Macaca fascicularis HNRNPM (Heterogeneous nuclear ribonucleoprotein M) [A0A2K5X854]

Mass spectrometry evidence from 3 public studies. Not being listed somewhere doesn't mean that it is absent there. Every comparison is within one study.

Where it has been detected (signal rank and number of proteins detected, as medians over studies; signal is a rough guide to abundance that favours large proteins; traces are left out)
- cerebral cortex — rank 510 of 5300 (1 study)
- spinal cord — rank 640 of 5200 (1 study)
- liver — rank 1000 of 4300 (1 study)

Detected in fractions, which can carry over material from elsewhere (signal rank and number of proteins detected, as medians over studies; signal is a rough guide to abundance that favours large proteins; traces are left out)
- cerebral cortex, synaptosomes — rank 1300 of 7900 (1 study)